Hordeum vulgare A0A287HH01 – PUA domain-containing protein

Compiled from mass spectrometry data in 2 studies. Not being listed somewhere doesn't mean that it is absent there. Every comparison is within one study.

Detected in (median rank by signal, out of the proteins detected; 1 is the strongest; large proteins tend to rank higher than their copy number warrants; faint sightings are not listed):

root tip	#620 of 3900 (1 study)
root	#1100 of 1900 (1 study)

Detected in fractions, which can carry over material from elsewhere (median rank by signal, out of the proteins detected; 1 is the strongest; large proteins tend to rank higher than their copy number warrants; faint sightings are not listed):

root tip, chromosome-depleted fraction	#710 of 4200 (1 study)
root tip, chromosomes	#880 of 3400 (1 study)